## LOC100800733 (Alpha/beta hydrolase fold-3 domain-containing protein), Glycine max

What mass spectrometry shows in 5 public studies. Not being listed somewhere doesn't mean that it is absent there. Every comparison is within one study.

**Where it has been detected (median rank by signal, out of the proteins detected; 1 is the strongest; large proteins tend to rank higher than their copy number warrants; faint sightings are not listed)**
- leaf (Glycine max with Tetranychus urticae); #520 of 840 (1 study)
- leaf; #900 of 1900 (3 studies, 530 to 1000)
- alternative protein food; #2200 of 4300 (1 study)